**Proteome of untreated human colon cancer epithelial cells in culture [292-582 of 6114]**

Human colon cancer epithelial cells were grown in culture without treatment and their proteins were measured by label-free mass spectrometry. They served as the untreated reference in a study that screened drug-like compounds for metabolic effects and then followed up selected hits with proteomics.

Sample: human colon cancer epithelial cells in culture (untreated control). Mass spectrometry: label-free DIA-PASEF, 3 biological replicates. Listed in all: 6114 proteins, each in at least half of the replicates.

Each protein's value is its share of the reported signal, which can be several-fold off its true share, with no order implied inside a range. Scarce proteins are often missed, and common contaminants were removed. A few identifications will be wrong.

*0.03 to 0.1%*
Alanine--tRNA ligase, cytoplasmic (AARS1); ATP-binding cassette sub-family E member 1 (ABCE1); Acetyl-CoA acetyltransferase, mitochondrial (ACAT1); ATP-citrate synthase (ACLY); Aconitate hydratase, mitochondrial (ACO2); Cytosolic acyl coenzyme A thioester hydrolase (ACOT7); Peroxisomal acyl-coenzyme A oxidase 1 (ACOX1); Adipogenesis regulatory factor (ADIRF); Neuroblast differentiation-associated protein AHNAK (AHNAK).
Activator of 90 kDa heat shock protein ATPase homolog 1 (AHSA1); Retinaldehyde dehydrogenase 3 (ALDH1A3); THO complex subunit 4 (ALYREF); Ankyrin repeat domain-containing protein 17 (ANKRD17); DNA repair nuclease/redox regulator APEX1 (APEX1); Apoptosis inhibitor 5 (API5); Adenine phosphoribosyltransferase (APRT); ADP-ribosylation factor 4 (ARF4); Bifunctional purine biosynthesis protein ATIC (ATIC).
Copper transport protein ATOX1 (ATOX1); ATP synthase F(1) complex subunit delta, mitochondrial (ATP5F1D); ATP synthase peripheral stalk subunit OSCP, mitochondrial (ATP5PO); V-type proton ATPase subunit E 1 (ATP6V1E1); ATR-interacting protein (ATRIP); Bcl-2-associated transcription factor 1 (BCLAF1); Mitotic checkpoint protein BUB3 (BUB3); Calcyclin-binding protein (CACYBP); Calumenin (CALU).
Cullin-associated NEDD8-dissociated protein 1 (CAND1); Calnexin (CANX); Adenylyl cyclase-associated protein 1 (CAP1); Calpain-1 catalytic subunit (CAPN1); Caprin-1 (CAPRIN1); F-actin-capping protein subunit alpha-1 (CAPZA1); F-actin-capping protein subunit beta (CAPZB); Chromobox protein homolog 1 (CBX1); Cyclin-dependent kinase 1 (CDK1).
Cysteine and histidine-rich domain-containing protein 1 (CHORDC1); Cold-inducible RNA-binding protein (CIRBP); Cytosolic non-specific dipeptidase (CNDP2); Calponin-2 (CNN2); Calponin-3 (CNN3); Coactosin-like protein (COTL1); Cytochrome c oxidase subunit 4 isoform 1, mitochondrial (COX4I1); Cytochrome c oxidase subunit 7A2, mitochondrial (COX7A2); Copine-3 (CPNE3).
Oxygen-dependent coproporphyrinogen-III oxidase, mitochondrial (CPOX); Cellular retinoic acid-binding protein 2 (CRABP2); Exportin-2 (CSE1L); Casein kinase II subunit beta (CSNK2B); Cytoplasmic FMR1-interacting protein 1 (CYFIP1); Aspartate--tRNA ligase, cytoplasmic (DARS1); Drebrin (DBN1); D-dopachrome decarboxylase (DDT); Nucleolar RNA helicase 2 (DDX21).
ATP-dependent RNA helicase DHX15 (DHX15); ATP-dependent RNA helicase A (DHX9); Dihydrolipoyl dehydrogenase, mitochondrial (DLD); Dihydrolipoyllysine-residue succinyltransferase component of 2-oxoglutarate dehydrogenase complex, mitochondrial (DLST); DnaJ homolog subfamily B member 1 (DNAJB1); Destrin (DSTN); Dynein light chain 2, cytoplasmic (DYNLL2); Enhancer of mRNA-decapping protein 4 (EDC4); Eukaryotic translation initiation factor 1A, X-chromosomal (EIF1AX).
Eukaryotic translation initiation factor 2 subunit 1 (EIF2S1); Eukaryotic translation initiation factor 2 subunit 3 (EIF2S3); Eukaryotic translation initiation factor 3 subunit A (EIF3A); Eukaryotic translation initiation factor 3 subunit B (EIF3B); Eukaryotic translation initiation factor 3 subunit D (EIF3D); Eukaryotic translation initiation factor 3 subunit E (EIF3E); Eukaryotic translation initiation factor 3 subunit F (EIF3F); Eukaryotic translation initiation factor 3 subunit G (EIF3G); Eukaryotic translation initiation factor 3 subunit I (EIF3I).
Eukaryotic initiation factor 4A-III (EIF4A3); Eukaryotic translation initiation factor 4 gamma 1 (EIF4G1); Eukaryotic translation initiation factor 4H (EIF4H); Eukaryotic translation initiation factor 5B (EIF5B); ELAV-like protein 1 (ELAVL1); Elongin-B (ELOB); Gamma-enolase (ENO2); Bifunctional glutamate/proline--tRNA ligase (EPRS1); Endoplasmic reticulum resident protein 29 (ERP29).
Separin (ESPL1); Electron transfer flavoprotein subunit alpha, mitochondrial (ETFA); Fanconi anemia group I protein (FANCI); rRNA 2'-O-methyltransferase fibrillarin (FBL); Farnesyl pyrophosphate synthase (FDPS); Fumarate hydratase, mitochondrial (FH); Peptidyl-prolyl cis-trans isomerase FKBP3 (FKBP3); Far upstream element-binding protein 1 (FUBP1); Neutral alpha-glucosidase AB (GANAB).
Glycine--tRNA ligase (GARS1); Guanine nucleotide-binding protein G(I)/G(S)/G(T) subunit beta-1 (GNB1); Aspartate aminotransferase, cytoplasmic (GOT1); Progranulin (GRN); General transcription factor IIF subunit 1 (GTF2F1); Histone H1.0 (H1-0); Histone H1.10 (H1-10); Trifunctional enzyme subunit alpha, mitochondrial (HADHA); Histone deacetylase 1 (HDAC1).
Hepatoma-derived growth factor (HDGF); Hepatoma-derived growth factor-related protein 2 (HDGFL2); Vigilin (HDLBP); Adenosine 5'-monophosphoramidase HINT1 (HINT1); High mobility group protein HMG-I/HMG-Y (HMGA1); Heterogeneous nuclear ribonucleoprotein A0 (HNRNPA0); Heterogeneous nuclear ribonucleoprotein H3 (HNRNPH3); Heterochromatin protein 1-binding protein 3 (HP1BP3); Heat shock protein HSP 90-alpha A2 (HSP90AA2P).
Isoleucine--tRNA ligase, cytoplasmic (IARS1); Interleukin enhancer-binding factor 3 (ILF3); MICOS complex subunit MIC60 (IMMT); Importin-5 (IPO5); Ras GTPase-activating-like protein IQGAP1 (IQGAP1); Inositol-3-phosphate synthase 1 (ISYNA1); Jupiter microtubule associated homolog 1 (JPT1); Uncharacterized protein KIAA1671 (KIAA1671); Importin subunit alpha-1 (KPNA2).
Cytosol aminopeptidase (LAP3); LIM and SH3 domain protein 1 (LASP1); Lamin-B1 (LMNB1); Lamin-B2 (LMNB2); Leucine-rich repeat-containing protein 59 (LRRC59); U6 snRNA-associated Sm-like protein LSm4 (LSM4); Leukotriene A-4 hydrolase (LTA4H); Putative RNA-binding protein Luc7-like 2 (LUC7L2); Melanoma-associated antigen B2 (MAGEB2).
Dual specificity mitogen-activated protein kinase kinase 1 (MAP2K1); Microtubule-associated protein 4 (MAP4); Microtubule-associated protein RP/EB family member 1 (MAPRE1); S-adenosylmethionine synthase isoform type-2 (MAT2A); DNA replication licensing factor MCM2 (MCM2); DNA replication licensing factor MCM4 (MCM4); DNA replication licensing factor MCM6 (MCM6); DNA replication licensing factor MCM7 (MCM7); Methionine aminopeptidase 2 (METAP2).
Moesin (MSN); Microtubule cross-linking factor 1 (MTCL1); C-1-tetrahydrofolate synthase, cytoplasmic (MTHFD1); Myosin-14 (MYH14); Myosin-9 (MYH9); Nucleosome assembly protein 1-like 4 (NAP1L4); Asparagine--tRNA ligase, cytoplasmic (NARS1); Nuclear autoantigenic sperm protein (NASP); RNA cytidine acetyltransferase (NAT10).
Acyl carrier protein, mitochondrial (NDUFAB1); Na(+)/H(+) exchange regulatory cofactor NHE-RF1 (NHERF1); Nucleolar and coiled-body phosphoprotein 1 (NOLC1); 28S rRNA (cytosine(4447)-C(5))-methyltransferase (NOP2); NSFL1 cofactor p47 (NSFL1C); Cleavage and polyadenylation specificity factor subunit 5 (NUDT21); Ornithine aminotransferase, mitochondrial (OAT); Obg-like ATPase 1 (OLA1); Deubiquitinase OTUD6B (OTUD6B).
Platelet-activating factor acetylhydrolase IB subunit alpha2 (PAFAH1B2); Parkinson disease protein 7 (PARK7); Pterin-4-alpha-carbinolamine dehydratase (PCBD1); Proliferating cell nuclear antigen (PCNA); 28 kDa heat- and acid-stable phosphoprotein (PDAP1); Programmed cell death protein 5 (PDCD5); Pyruvate dehydrogenase E1 component subunit alpha, somatic form, mitochondrial (PDHA1); Protein disulfide-isomerase A6 (PDIA6); ATP-dependent 6-phosphofructokinase, platelet type (PFKP).
Profilin-2 (PFN2); 6-phosphogluconate dehydrogenase, decarboxylating (PGD); Prohibitin-2 (PHB2); D-3-phosphoglycerate dehydrogenase (PHGDH); Perilipin-3 (PLIN3); Peptidyl-prolyl cis-trans isomerase F, mitochondrial (PPIF); Serine/threonine-protein phosphatase PP1-beta catalytic subunit (PPP1CB); Peroxiredoxin-5, mitochondrial (PRDX5); Glucosidase 2 subunit beta (PRKCSH).
Protein arginine N-methyltransferase 5 (PRMT5); Phosphoserine aminotransferase (PSAT1); PC4 and SFRS1-interacting protein (PSIP1); Proteasome subunit alpha type-2 (PSMA2); Proteasome subunit alpha type-4 (PSMA4); Proteasome subunit alpha type-5 (PSMA5); Proteasome subunit alpha type-6 (PSMA6); Proteasome subunit alpha type-7 (PSMA7); Proteasome subunit beta type-2 (PSMB2).
26S proteasome regulatory subunit 4 (PSMC1); 26S proteasome regulatory subunit 7 (PSMC2); 26S proteasome regulatory subunit 6A (PSMC3); 26S proteasome regulatory subunit 8 (PSMC5); 26S proteasome non-ATPase regulatory subunit 11 (PSMD11); 26S proteasome non-ATPase regulatory subunit 12 (PSMD12); 26S proteasome non-ATPase regulatory subunit 2 (PSMD2); 26S proteasome non-ATPase regulatory subunit 6 (PSMD6); 26S proteasome non-ATPase regulatory subunit 8 (PSMD8).
Proteasome activator complex subunit 1 (PSME1); Proteasome activator complex subunit 2 (PSME2); Proteasome activator complex subunit 3 (PSME3); Proteasome assembly chaperone 4 (PSMG4); Small ribosomal subunit protein mS39 (PTCD3); Poly(U)-binding-splicing factor PUF60 (PUF60); Pyrroline-5-carboxylate reductase 1, mitochondrial (PYCR1); Uncharacterized protein FLJ45252 (Q6ZSR9); Ras-related protein Rab-10 (RAB10).
Ras-related protein Rab-11B (RAB11B); Ras-related protein Rab-7a (RAB7A); UV excision repair protein RAD23 homolog B (RAD23B); Ras-related protein Rap-1b (RAP1B); Arginine--tRNA ligase, cytoplasmic (RARS1); Histone-binding protein RBBP4 (RBBP4); RNA-binding protein 8A (RBM8A); Retinol-binding protein 1 (RBP1); Protein RCC2 (RCC2).
Reticulocalbin-1 (RCN1); Transforming protein RhoA (RHOA); Replication protein A 14 kDa subunit (RPA3); Large ribosomal subunit protein uL13 (RPL13A); Large ribosomal subunit protein eL21 (RPL21); Ribosomal protein eL22-like (RPL22L1); Large ribosomal subunit protein eL24 (RPL24); Large ribosomal subunit protein uL24 (RPL26); Large ribosomal subunit protein eL32 (RPL32).
Large ribosomal subunit protein eL43 (RPL37A); Large ribosomal subunit protein eL38 (RPL38); Large ribosomal subunit protein uL2 (RPL8); Small ribosomal subunit protein uS12 (RPS23); Ribosomal protein eS27-like (RPS27L); Ribosomal L1 domain-containing protein 1 (RSL1D1); Reticulon-4 (RTN4); RuvB-like 1 (RUVBL1); RuvB-like 2 (RUVBL2).
Protein S100-A10 (S100A10); Protein S100-A4 (S100A4); Scaffold attachment factor B1 (SAFB); SAP domain-containing ribonucleoprotein (SARNP); Serine--tRNA ligase, cytoplasmic (SARS1); Septin-9 (SEPTIN9); Serpin H1 (SERPINH1); Splicing factor 3A subunit 1 (SF3A1); Splicing factor 3B subunit 1 (SF3B1).
Splicing factor 3B subunit 2 (SF3B2); Splicing factor 3B subunit 3 (SF3B3); Small glutamine-rich tetratricopeptide repeat-containing protein alpha (SGTA); SH3 domain-binding glutamic acid-rich-like protein 3 (SH3BGRL3); Serine hydroxymethyltransferase, mitochondrial (SHMT2); S-phase kinase-associated protein 1 (SKP1); Solute carrier family 25 member 3 (SLC25A3); Small acidic protein (SMAP); U1 small nuclear ribonucleoprotein C (SNRPC).
Small nuclear ribonucleoprotein Sm D1 (SNRPD1); Small nuclear ribonucleoprotein Sm D2 (SNRPD2); Putative small nuclear ribonucleoprotein G-like protein 15 (SNRPGP15); NHP2-like protein 1 (SNU13); Sorbitol dehydrogenase (SORD); Signal recognition particle 9 kDa protein (SRP9); Serine/arginine repetitive matrix protein 2 (SRRM2); Serine/arginine-rich splicing factor 10 (SRSF10); Serine/arginine-rich splicing factor 6 (SRSF6).
Serine/arginine-rich splicing factor 9 (SRSF9); Single-stranded DNA-binding protein, mitochondrial (SSBP1); FACT complex subunit SSRP1 (SSRP1); Stathmin (STMN1); Stomatin-like protein 2, mitochondrial (STOML2); Serine-threonine kinase receptor-associated protein (STRAP); Succinate--CoA ligase [GDP-forming] subunit beta, mitochondrial (SUCLG2); Nesprin-1 (SYNE1); Transaldolase (TALDO1).
Threonine--tRNA ligase 1, cytoplasmic (TARS1); Tubulin-specific chaperone A (TBCA); Thyroid hormone receptor-associated protein 3 (THRAP3); Transmembrane emp24 domain-containing protein 10 (TMED10); Mitochondrial import receptor subunit TOM22 homolog (TOMM22); DNA topoisomerase 1 (TOP1); Tumor protein D54 (TPD52L2); Nucleoprotein TPR (TPR); Transformer-2 protein homolog alpha (TRA2A).
Transformer-2 protein homolog beta (TRA2B); Heat shock protein 75 kDa, mitochondrial (TRAP1); Multifunctional methyltransferase subunit TRM112-like protein (TRMT112); Thioredoxin domain-containing protein 12 (TXNDC12); Thioredoxin-like protein 1 (TXNL1); Splicing factor U2AF 65 kDa subunit (U2AF2); Ubiquitin-conjugating enzyme E2 D3 (UBE2D3); Ubiquitin-conjugating enzyme E2 K (UBE2K); Ubiquitin-conjugating enzyme E2 N (UBE2N).
Ubiquitin-conjugating enzyme E2 variant 1 (UBE2V1); Ubiquitin-conjugating enzyme E2 variant 2 (UBE2V2); Ubiquitin carboxyl-terminal hydrolase isozyme L5 (UCHL5); Valine--tRNA ligase (VARS1); Synaptic vesicle membrane protein VAT-1 homolog (VAT1); Prefoldin subunit 3 (VBP1); Vinculin (VCL); WD repeat-containing protein 1 (WDR1); Tyrosine--tRNA ligase, cytoplasmic (YARS1).
14-3-3 protein beta/alpha (YWHAB); 14-3-3 protein eta (YWHAH); Zinc finger CCCH domain-containing protein 11A (ZC3H11A).